== Homo sapiens KCNE4, Potassium voltage-gated channel subfamily E member 4 ==

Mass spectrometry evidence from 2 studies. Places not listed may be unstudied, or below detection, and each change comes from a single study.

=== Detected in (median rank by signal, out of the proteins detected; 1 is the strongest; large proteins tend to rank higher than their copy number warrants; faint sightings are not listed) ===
- Ewing sarcoma cells: rank 3700 of 7300 (1 study)
- IMR-90 cells: rank 5300 of 8100 (1 study)

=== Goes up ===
- proliferative early-passage human IMR90 lung fibroblasts | DMAG-17 (3 days) vs untreated | 3-fold (n=3)

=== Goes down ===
- human IMR90 lung fibroblasts | replicative senescence vs proliferative cells | 1.8-fold (n=4)